# Bacteroides thetaiotaomicron BT_1044 (Putative secreted endoglycosidase, GH family 18) [Q8A8X3]

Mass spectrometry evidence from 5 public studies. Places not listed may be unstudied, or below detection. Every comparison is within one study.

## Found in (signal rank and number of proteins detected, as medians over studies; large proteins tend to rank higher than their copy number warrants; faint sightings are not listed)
  cultured cells (Bacteroides thetaiotaomicron with Agathobacter rectalis) [rank 640 of 2000 (1 study)]
  cultured cells [rank 1000 of 2100 (2 studies, 890 to 1200)]

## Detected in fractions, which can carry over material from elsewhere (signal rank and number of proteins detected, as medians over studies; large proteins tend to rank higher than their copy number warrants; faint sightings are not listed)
  cultured cells, outer membrane vesicles [rank 130 of 760 (1 study)]
  cultured cells, membranes [rank 610 of 3200 (1 study)]

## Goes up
  egg-white protein vs glucose as sole carbon source, in Bacteroides thetaiotaomicron VPI-5482 cultures in minimal medium: quantified only in Egg white (n=3)
  mucin vs glucose as sole carbon source, in Bacteroides thetaiotaomicron VPI-5482 cultures in minimal medium: quantified only in Mucin (n=3)
  egg-white protein vs yeast protein as sole carbon source, in Bacteroides thetaiotaomicron VPI-5482 cultures in minimal medium: quantified only in Egg white (n=4)
  co-culture with Agathobacter rectalis vs mono-culture, in Bacteroides thetaiotaomicron grown anaerobically in mGAM medium: 1.5x (n=4)